Myzap, Myocardial zonula adherens protein in Mus musculus [Q3UIJ9]

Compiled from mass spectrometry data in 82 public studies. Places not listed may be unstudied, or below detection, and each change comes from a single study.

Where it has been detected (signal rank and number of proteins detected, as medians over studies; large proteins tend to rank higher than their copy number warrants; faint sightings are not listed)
- lung endothelial cells | rank 170 of 900 (1 study)
- glomeruli | rank 1000 of 9700 (1 study)
- mini-oocytes | rank 1100 of 6000 (1 study)
- podocytes | rank 860 of 3500 (1 study)
- lung | rank 1300 of 5700 (17 studies, middle half 750 to 1800)
- left ventricle | rank 1200 of 4700 (6 studies, 610 to 2000)
- right ventricle | rank 1200 of 4800 (4 studies, 960 to 2400)
- heart left ventricle | rank 1200 of 4200 (5 studies, 420 to 1800)
- cardiomyocytes | rank 1400 of 5800 (2 studies, 480 to 2300)
- kidney glomerulus | rank 1700 of 8800 (1 study)
- heart | rank 1300 of 4200 (26 studies, middle half 860 to 1600)
- lung neutrophils | rank 1500 of 3800 (1 study)
- heart infarct border zone | rank 1600 of 2900 (1 study)
- left atrium | rank 2200 of 5300 (2 studies, 1600 to 2700)
- right atrium | rank 2200 of 5500 (2 studies, 1600 to 2900)
- glomerulus | rank 2200 of 5100 (4 studies, 780 to 2700)
- colon epithelial cells | rank 2700 of 7300 (2 studies, 2100 to 3300)
- cardiac outflow tract | rank 2700 of 6200 (1 study)
- lung tumor | rank 2700 of 5500 (1 study)
- muscle | rank 2200 of 3500 (1 study)
- glomerular endothelial cells | rank 2300 of 4000 (1 study)
- large intestine | rank 3400 of 7300 (1 study)
- colon | rank 3900 of 8800 (3 studies, 2500 to 4600)
- liver sinusoidal endothelial cells | rank 3600 of 6500 (1 study)
- liver endothelial cells | rank 2800 of 4100 (1 study)
- iKras PDAC cells | rank 3200 of 5100 (1 study)
- brown adipose tissue | rank 3600 of 5300 (1 study)
- testis | rank 4200 of 7200 (1 study)
- intestine | rank 4600 of 8000 (1 study)
- stomach | rank 4400 of 7100 (1 study)
- pancreatic cancer cells | rank 4600 of 7100 (1 study)

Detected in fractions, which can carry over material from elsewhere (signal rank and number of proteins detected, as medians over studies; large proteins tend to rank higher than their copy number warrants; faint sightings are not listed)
- lung, insoluble fraction | rank 320 of 2000 (1 study)
- heart, membranes | rank 380 of 2700 (1 study)
- heart, decellularized extracellular matrix | rank 420 of 2600 (1 study)
- lung, nuclear extract | rank 760 of 7400 (1 study)
- lung, soluble fraction | rank 500 of 1900 (1 study)
- lung, integral membranes | rank 550 of 2200 (1 study)

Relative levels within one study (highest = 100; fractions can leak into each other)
- podocytes 100, glomerular endothelial cells 16
- lung 100, heart 88, large intestine 24, stomach 16, down to gonadal adipose tissue 9

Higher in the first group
- C. rodentium-attached vs non-attached cells, wild-type infection at 6 dpi [EpCAM+ colonic epithelial cells sorted from distal colon of C57BL/6 mice]: 2.3× (n=3)
- C. rodentium-attached vs non-attached cells, CRM12 infection at 6 dpi [EpCAM+ colonic epithelial cells sorted from distal colon of C57BL/6 mice]: 1.7× (n=3)
- Ctu1 knockout vs control, both with 50 nM rapamycin [mouse EPP2 pancreatic cancer cells with doxycycline-induced Cas9]: 3.4× (n=5)
- Elp3 knockout vs control, both with 50 nM rapamycin [mouse EPP2 pancreatic cancer cells with doxycycline-induced Cas9]: 3.3× (n=5)
- 50 nM rapamycin (40 h) vs DMSO in Ctu1 knockout cells [mouse EPP2 pancreatic cancer cells with doxycycline-induced Cas9]: 2.4× (n=5)
- 50 nM rapamycin (40 h) vs DMSO in Elp3 knockout cells [mouse EPP2 pancreatic cancer cells with doxycycline-induced Cas9]: 2.3× (n=5)

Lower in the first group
- heterozygous Chchd10 mutant knock-in vs wild type [heart tissue of mice]: 1.4× (n=4)
- Rbm20 R636Q knock-in vs wild type [NP-40 soluble fraction of left ventricles of 14-17 week old mice]: 1.5× (n=6)
- bleomycin-induced fibrosis at day 28 vs healthy day 0 [lung tissue of mice]: 1.8× (n=4)
- bleomycin vs saline, in Vcan heterozygous mice [lung tissue of mice]: 2.3× (n=3)
- bleomycin (21 days) vs PBS, in wild type [lung of adult C57BL/6J mice]: 1.5× (n=3)

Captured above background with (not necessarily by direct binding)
- BMAL1 pull-down vs IgG control, ZT4 [chromatin immunoprecipitates from formaldehyde-crosslinked lung of C57BL/6N mice]: 7.3× (n=3)
- CLOCK pull-down vs IgG control, ZT4 [chromatin immunoprecipitates from formaldehyde-crosslinked lung of C57BL/6N mice]: 11× (n=3)
- BMAL1 pull-down vs IgG control, ZT7 [chromatin immunoprecipitates from formaldehyde-crosslinked lung of C57BL/6N mice]: 3× (n=3)
- CLOCK pull-down vs IgG control, ZT7 [chromatin immunoprecipitates from formaldehyde-crosslinked lung of C57BL/6N mice]: 3.9× (n=3)

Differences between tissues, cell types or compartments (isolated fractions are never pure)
- left atrium vs left ventricle [heart tissue of mice]: 1.7× lower (n=3)
- lung vs liver, ZT7 [Mus musculus nuclear extract]: 13× higher (n=3)
- mesangial cells vs endothelial cells [Mus musculus]: quantified only in endothelial (n=5)
- podocytes vs endothelial cells [Mus musculus]: 5.7× higher (n=5)

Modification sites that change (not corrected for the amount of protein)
- Y453 phosphotyrosine (Q3UIJ9): Fgfr2 lacking exon 18 vs full-length Fgfr2 [mouse NMuMG mammary epithelial cells stably expressing the indicated construct]: 1.6× lower (n=3)